## LPC O-17:1

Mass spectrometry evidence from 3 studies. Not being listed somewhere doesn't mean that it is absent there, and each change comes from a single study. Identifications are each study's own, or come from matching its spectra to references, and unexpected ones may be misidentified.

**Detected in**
- blood plasma (Homo sapiens)  1 study
- heart (Mus musculus)  1 study
- optic chiasm (Xenopus laevis)  1 study